Title: FERH, Ferritin heavy chain in Aedes aegypti

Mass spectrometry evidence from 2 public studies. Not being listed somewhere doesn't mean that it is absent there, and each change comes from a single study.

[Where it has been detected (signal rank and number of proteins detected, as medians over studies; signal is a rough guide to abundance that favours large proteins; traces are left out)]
embryo (Aedes aegypti with Wolbachia pipientis): no. 160 of 1000 (1 study)
midgut: no. 710 of 2900 (1 study)
testis (Aedes aegypti with Wolbachia pipientis): no. 1400 of 2400 (1 study)

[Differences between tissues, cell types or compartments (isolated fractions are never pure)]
early embryo vs testis [Aedes aegypti]: 6.5-fold higher (n=3)